## TLC domain-containing protein 4 (TLCD4) in Homo sapiens [Q96MV1]

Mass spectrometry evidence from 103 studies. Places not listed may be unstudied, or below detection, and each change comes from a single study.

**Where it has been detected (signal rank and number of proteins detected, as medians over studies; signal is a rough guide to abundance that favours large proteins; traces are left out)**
blood; rank 1000 of 3400 (1 study)
SK-OV-3 cells; rank 1500 of 4900 (1 study)
hepatocytes; rank 1800 of 4500 (5 studies, 1600 to 2100)
JHOC-5 cells; rank 2400 of 6900 (2 studies, 1300 to 3400)
liver; rank 2000 of 4900 (10 studies, middle half 1700 to 2300)
skeletal muscle; rank 1900 of 4400 (2 studies, 630 to 3300)
myocardium; rank 2700 of 6000 (1 study)
heart left ventricle; rank 2700 of 5500 (1 study)
interventricular septum; rank 2800 of 5400 (1 study)
primary hepatocytes; rank 2800 of 5400 (2 studies, 2300 to 3400)
jejunal enterocytes; rank 3100 of 6200 (1 study)
jejunal enteroids; rank 3200 of 6700 (1 study)
A431 cells; rank 3700 of 7900 (1 study)
left ventricle; rank 3400 of 6700 (2 studies, 3200 to 3600)
SK-BR-3 cells; rank 3100 of 5600 (1 study)
SUM159PT cells; rank 3100 of 5600 (1 study)
A549 cells; rank 3800 of 8100 (3 studies, 3600 to 6500)
LS174T cells; rank 3400 of 6000 (1 study)
T47D cells; rank 3300 of 5600 (1 study)
MDA-MB-231-LM2 cells; rank 3400 of 5600 (1 study)
OV231 cells; rank 4000 of 7200 (1 study)
granulosa cells; rank 3600 of 5700 (1 study)
iPSC-derived cardiomyocytes; rank 3800 of 6500 (1 study)
Huh7 cells; rank 4400 of 8600 (2 studies, 3400 to 5400)
blood neutrophils; rank 3400 of 5000 (1 study)
pelvis; rank 3600 of 5400 (1 study)
NCI-H660 cells; rank 4800 of 9500 (1 study)
GAMG cells; rank 4000 of 6600 (1 study)
HCT116 cells; rank 4600 of 8700 (3 studies, 2200 to 5400)
Flp-In T-REx 293 cells; rank 4500 of 8300 (1 study)
jejunal mucosa; rank 4000 of 6400 (1 study)
OVCAR-3 cells; rank 4300 of 7300 (1 study)
K562 cells; rank 4400 of 7700 (4 studies, 3900 to 5400)
cervical squamous cell carcinoma cells; rank 4100 of 6300 (1 study)
intestinal organoid monolayers (Homo sapiens with microbial community); rank 4100 of 6300 (1 study)
SaOS-2 cells; rank 4300 of 7000 (1 study)
RCC4 cells; rank 4100 of 6300 (1 study)
SK-MEL-2 cells; rank 4900 of 8000 (1 study)
iPSC-derived dopaminergic neurons; rank 5100 of 8800 (1 study)
U2OS cells; rank 5100 of 8700 (3 studies, 4200 to 5900)
HAP1 cells; rank 4700 of 7100 (1 study)
HEK293 cells; rank 4900 of 7500 (5 studies, 4000 to 5200)
PSN1 cells; rank 5300 of 8900 (1 study)
A549 cells (Homo sapiens with Influenza A virus); rank 5300 of 8600 (1 study)
Calu-3 cells; rank 4900 of 7400 (1 study)
HepG2 cells; rank 5200 of 8200 (3 studies, 4100 to 5200)
exocrine pancreas; rank 4700 of 6700 (1 study)
HEK293T cells; rank 5600 of 9600 (3 studies, 5000 to 6300)
Calu-3 cells (Homo sapiens with Severe acute respiratory syndrome coronavirus 2); rank 5000 of 7400 (3 studies, 2000 to 5100)
DLD-1 cells; rank 5600 of 9300 (2 studies, 5300 to 6000)
MCF7 cells; rank 5500 of 8900 (1 study)
PC-3 cells; rank 5300 of 7900 (2 studies, 4800 to 5700)
SW480 cells; rank 5500 of 8500 (1 study)
COR-L24 cells; rank 5500 of 8500 (1 study)
NCI-H1975 cells; rank 5500 of 7900 (1 study)
T-REx-293 cells; rank 6000 of 8900 (1 study)

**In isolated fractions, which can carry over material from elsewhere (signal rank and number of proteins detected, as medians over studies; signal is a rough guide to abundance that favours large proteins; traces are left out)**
retinal pigment epithelium, mitochondria-enriched fraction; rank 820 of 4100 (1 study)
A549 cells, early endosomes (Homo sapiens with Influenza A virus); rank 1400 of 7400 (1 study)
A549 cells, late endosomes (Homo sapiens with Influenza A virus); rank 1700 of 7200 (1 study)

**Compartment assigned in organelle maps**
endoplasmic reticulum; HEK293 cells, A549 cells

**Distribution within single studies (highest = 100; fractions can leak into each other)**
biliary tract cancer cell lines 100, kidney cancer cell lines 83, esophagus cancer cell lines 79, endometrium cancer cell lines 76, down to bone cancer cell lines 15
hepatocytes 100, Kupffer cells 14, hepatic stellate cells 1
A431 cells 100, SK-MEL-2 cells 49, NCI-H1975 cells 36, LPS141 cells 14, down to NCI-H2030 cells 13
SK-OV-3 cells 100, JHOC-5 cells 26, CaOV3 cells 22, A2780 cells 18
fractions of MDA-MB-231 cells: large extracellular vesicles 100, motile vesicles 91, blebbisomes 42, small extracellular vesicles 7

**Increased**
human A549-ACE2 cells; DZNep vs vehicle, SARS-CoV-2 infected: quantified only in SARS-CoV-2 DZNep (n=4)
adipocytes differentiated in culture from stromal vascular fraction cells of human subcutaneous adipose tissue; rosiglitazone vs solvent control: quantified only in rosiglitazone (n=7)
FACS-sorted erythroid cells from in vitro differentiation of human CD34+ hematopoietic stem and progenitor cells; late basophilic stage vs proerythroblast/early basophilic stage: 1.7x (n=4)
human HCC827 lung adenocarcinoma cells; gefitinib-resistant HCC827/GR vs parental HCC827: 2.7x (n=3)
3D spheroids of primary human hepatocytes; serum-free substitute vs fetal bovine serum at seeding, 3 weeks culture: 1.5x (n=4)
human IMR90 lung fibroblasts; replicative senescent vs proliferative cells: 1.8x (n=4)
induced hepatocytes differentiated from human iPSCs in culture vs human induced pluripotent stem cells; induced hepatocytes vs iPSCs, both control: quantified only in iHep control (n=5)
human induced pluripotent stem cells differentiated into keratinocytes in culture; day 17 of differentiation vs day 0: quantified only in Day 17 (n=5)
human K562 chronic myeloid leukemia cells and their imatinib-resistant derivative ImR; imatinib-resistant ImR vs parental K562, both drug-free: 1.4x (n=4)
human K562 chronic myeloid leukemia cells and their imatinib-resistant derivative ImR; imatinib vs untreated in K562: 1.8x (n=4)
human K562 cells stably transduced with a lentiviral vector; LIN28A overexpression vs empty vector: 1.5x (n=3)
fresh-frozen tumour tissue from patients with liver or bile duct cancers; hepatocellular carcinoma vs intrahepatic cholangiocarcinoma on normal liver: 4.7x (n=6)
human LNCaP cells grown in charcoal-stripped serum medium; 10 nM R1881 vs ethanol vehicle: 2.3x (n=3)
human LNCaP cells; compound T (48 h) vs DMSO: 1.8x (n=3)
human PaTu-8988T pancreatic cancer cells; 5 uM brequinar (24 h) vs DMSO: 1.4x (n=3)
human PC3 cells; compound T (48 h) vs DMSO: 1.7x (n=3)
in vitro differentiated human SGBS adipocytes; 10 µM TBBPS vs DMSO (8 days): 1.6x (n=4)
human SH-SY5Y neuroblastoma cells; differentiation for 10 days vs undifferentiated, wild type: 1.5x (n=3)
human naive pluripotent stem cells differentiated in 2D culture toward trophectoderm; 2% DMSO vs N2B27 medium without DMSO: 1.5x

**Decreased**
human induced pluripotent stem cells differentiated into keratinocytes in culture; passage 0 vs day 17 of differentiation: 3.6x (n=5)
human JMSU1 bladder cancer cells; erdafitinib-resistant vs parental: 1.9x (n=3)
liver tissue from patients with hepatocellular carcinoma; hepatocellular carcinoma tumor vs adjacent non-tumor tissue: 2.4x (n=124)
immune cell-depleted cell pellets (tumor, hepatocyte and stromal cells) from liver tissue of patients with hepatocellular carcinoma; hepatocellular carcinoma tumor vs adjacent non-tumorous liver: 2x (n=29)
human MCF10A cells; TGF-β1 (10 days) vs untreated: 2.1x (n=2)
human MDA-MB-231 breast cancer cells; palbociclib (7 days) vs DMSO, serum-free medium for the last 24 h: 1.5x (n=3)
human induced pluripotent stem cell-derived retinal pigment epithelium monolayers; 48 h after enzymatic dissociation vs undissociated monolayer: 1.3x (n=3)

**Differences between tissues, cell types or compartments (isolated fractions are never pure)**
extracellular vesicles isolated by density gradient from postmortem brain tissue of individuals with Alzheimer's disease; density fraction 7 (mitochondria-enriched EVs) vs fraction 4 (endo-lysosomal-enriched EVs): 2.7x higher (n=8)
Homo sapiens; hepatic stellate cells vs hepatocytes: 64x lower (n=3)
extracellular vesicles from human MDA-MB-231 breast cancer cells; MoVes vs small EVs: 14x higher (n=3)
human neural stem cells; nucleus vs cytosol: 1.6x higher (n=4)